== TNF receptor-associated factor (Traf2) in Rattus norvegicus ==

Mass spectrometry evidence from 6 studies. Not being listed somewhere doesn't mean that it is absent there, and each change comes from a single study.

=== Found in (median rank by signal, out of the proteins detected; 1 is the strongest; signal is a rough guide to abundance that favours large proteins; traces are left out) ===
testis: no. 2200 of 5600 (1 study)
spermatocytes: no. 2200 of 4300 (1 study)
spermatids: no. 2200 of 4200 (1 study)
Sertoli cells: no. 2900 of 4400 (1 study)
heart: no. 3100 of 4600 (1 study)
INS-1E cells: no. 5000 of 10000 (1 study)
neurointermediate lobe of pituitary: no. 4600 of 7000 (1 study)
primitive heart tube: no. 4900 of 7100 (1 study)

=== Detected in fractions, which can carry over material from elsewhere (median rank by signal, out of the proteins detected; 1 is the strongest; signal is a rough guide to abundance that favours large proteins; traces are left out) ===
INS-1E cells, nucleus: no. 1400 of 9300 (1 study)

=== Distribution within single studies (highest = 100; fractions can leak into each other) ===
testis 100, skeletal muscle 37, lung 34, kidney 13
fractions of INS-1E cells: nucleus 100, cytoplasm 13, whole 10, membranes 3

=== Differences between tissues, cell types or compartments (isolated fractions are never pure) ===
Rattus norvegicus INS-1E cells; membrane fraction vs total lysate: 4.7-fold lower (n=3)
Rattus norvegicus INS-1E cells; nucleus vs total lysate: 9.3-fold higher (n=3)
Rattus norvegicus; testis vs kidney: 7.7-fold higher (n=4)